Lipopolysaccharide response of mouse bone marrow-derived macrophages

Macrophages derived from mouse bone marrow with CSF1 were stimulated with bacterial lipopolysaccharide (LPS) and compared with unstimulated cells. LPS activates TLR4, which drives NF-kB-dependent inflammatory genes and, through type I interferon, a large set of antiviral interferon-stimulated genes.

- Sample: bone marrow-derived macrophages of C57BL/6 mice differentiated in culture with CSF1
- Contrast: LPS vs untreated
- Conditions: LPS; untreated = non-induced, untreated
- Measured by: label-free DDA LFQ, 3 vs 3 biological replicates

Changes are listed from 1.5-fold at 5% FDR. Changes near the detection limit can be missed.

Of 2748 proteins tested, 66 were higher and 7 lower in “LPS” than in “untreated”.

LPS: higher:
- Rsad2, S-adenosylmethionine-dependent nucleotide dehydratase RSAD2	230-fold, q=4e-07
- Gbp2, Guanylate-binding protein 2	150-fold, q=2e-05
- Gbp5, Guanylate-binding protein 5	84-fold, q=2e-05
- Ifit2, Interferon-induced protein with tetratricopeptide repeats 2	44-fold, q=6e-06
- Cmpk2, UMP-CMP kinase 2, mitochondrial	25-fold, q=2e-05
- Ifit1, Antiviral innate immune response effector IFIT1	24-fold, q=3e-07
- Tgtp1/Tgtp2, T-cell-specific guanine nucleotide triphosphate-binding protein 1	23-fold, q=6e-06
- Ifit3, Interferon-induced protein with tetratricopeptide repeats 3	20-fold, q=6e-06
- Gbp3, Guanylate-binding protein 3	18-fold, q=3e-05
- Pyhin1/Ifi214, Pyrin and HIN domain-containing protein 1	15-fold, q=5e-05
- Oasl1, 2'-5'-oligoadenylate synthase-like protein 1	14-fold, q=0.0008
- Acod1, Cis-aconitate decarboxylase	14-fold, q=1e-06
- Nt5c3a, Cytosolic 5'-nucleotidase 3A	11-fold, q=8e-05
- Ifih1, Interferon-induced helicase C domain-containing protein 1	7.9-fold, q=3e-06
- Slfn5, Schlafen family member 5	7.9-fold, q=0.0001
- Ifi211, Interferon-activable protein 211	5.7-fold, q=2e-05
- Icam1, Intercellular adhesion molecule 1	4.8-fold, q=7e-06
- Isg15, Ubiquitin-like protein ISG15	4.5-fold, q=9e-05
- Parp14, Protein mono-ADP-ribosyltransferase PARP14	4.3-fold, q=0.0002
- Znfx1, NFX1-type zinc finger-containing protein 1	4.2-fold, q=0.0001
- Junb, Transcription factor JunB	3.8-fold, q=0.001
- Xaf1, XIAP-associated factor 1	3.4-fold, q=0.01
- Fndc3a, Fibronectin type-III domain-containing protein 3A	3.4-fold, q=0.0002
- Phf11, PHD finger protein 11	3.2-fold, q=0.02
- Ifi204, Interferon-activable protein 204	3.1-fold, q=2e-05
- Marcksl1, MARCKS-related protein	3-fold, q=0.004
- Parp9, Protein mono-ADP-ribosyltransferase PARP9	3-fold, q=0.005
- Tap1, Antigen peptide transporter 1	2.8-fold, q=0.002
- Ikzf1, DNA-binding protein Ikaros	2.7-fold, q=0.005
- Sqstm1, Sequestosome-1	2.7-fold, q=0.002
- Trafd1, TRAF-type zinc finger domain-containing protein 1	2.6-fold, q=0.04
- Themis2, Protein THEMIS2	2.6-fold, q=0.005
- Tnfaip2, Tumor necrosis factor alpha-induced protein 2	2.5-fold, q=0.01
- Helz2, 3'-5' exoribonuclease HELZ2	2.5-fold, q=0.001
- Slc25a22, Mitochondrial glutamate carrier 1	2.4-fold, q=0.01
- Aldh1b1, Aldehyde dehydrogenase X, mitochondrial	2.4-fold, q=0.03
- Clec4e, C-type lectin domain family 4 member E	2.4-fold, q=0.04
- Dtx3l, E3 ubiquitin-protein ligase DTX3L	2.3-fold, q=0.0006
- Nfkb2, Nuclear factor NF-kappa-B p100 subunit	2.3-fold, q=0.02
- Sp110, Sp110 nuclear body protein	2.3-fold, q=0.01
- Trex1, Three-prime repair exonuclease 1	2.3-fold, q=0.008
- Lcp2, Lymphocyte cytosolic protein 2	2.2-fold, q=0.002
- Tor3a, Torsin-3A	2.1-fold, q=0.03
- Gvin1, Interferon-induced very large GTPase 1	2-fold, q=0.002
- Clic4, Chloride intracellular channel protein 4	2-fold, q=0.0002
- Irgm1, Immunity-related GTPase family M protein 1	1.9-fold, q=0.02
- Dhx58, ATP-dependent RNA helicase DHX58	1.8-fold, q=0.05
- Samhd1, Deoxynucleoside triphosphate triphosphohydrolase SAMHD1	1.8-fold, q=0.006
- Flnb, Filamin-B	1.8-fold, q=0.01
- Lilrb4a, Leukocyte immunoglobulin-like receptor subfamily B member 4A	1.8-fold, q=0.02
- Pik3ap1, Phosphoinositide 3-kinase adapter protein 1	1.7-fold, q=0.04
- Rnf213, E3 ubiquitin-protein ligase RNF213	1.7-fold, q=0.0008
- Eif2ak2, Interferon-induced, double-stranded RNA-activated protein kinase	1.7-fold, q=0.02
- Zyx, Zyxin	1.6-fold, q=0.01
- Sod2, Superoxide dismutase [Mn], mitochondrial	1.6-fold, q=0.03
- Rigi, Antiviral innate immune response receptor RIG-I	1.5-fold, q=0.04

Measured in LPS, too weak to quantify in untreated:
- Nos2, Nitric oxide synthase, inducible	3/3 replicates
- Cd69, Early activation antigen CD69	3/3 replicates
- Iigp1, Interferon-inducible GTPase 1	3/3 replicates
- Il1rn, Interleukin-1 receptor antagonist protein	3/3 replicates
- Ifi205a, Interferon-activable protein 205-A	3/3 replicates
- Cd40, Tumor necrosis factor receptor superfamily member 5	3/3 replicates
- Ptgs2, Prostaglandin G/H synthase 2	3/3 replicates
- Il1b, Interleukin-1 beta	3/3 replicates
- Cxcl10, C-X-C motif chemokine 10	3/3 replicates
- Calhm6, Calcium homeostasis modulator protein 6	3/3 replicates

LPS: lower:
- Csf1r, Macrophage colony-stimulating factor 1 receptor	17-fold, q=4e-06
- Apoe, Apolipoprotein E	3.3-fold, q=0.04
- Tk1, Thymidine kinase, cytosolic	2.8-fold, q=0.02
- Stab1, Stabilin-1	1.6-fold, q=0.008
- Psap, Prosaposin	1.6-fold, q=0.02
- Gpnmb, Transmembrane glycoprotein NMB	1.6-fold, q=0.004
- H2az2/H2az1, Histone H2A.V	1.5-fold, q=0.03

Most of the increases are interferon-stimulated proteins such as Rsad2, Gbp2, Gbp5, Ifit1–3, Oasl1 and Isg15, together with Acod1. Classic inflammatory products including inducible NO synthase, IL-1 beta, COX-2 (Ptgs2), CXCL10 and CD40 are found only after LPS. The CSF1 receptor drops strongly, a known consequence of LPS signalling in macrophages.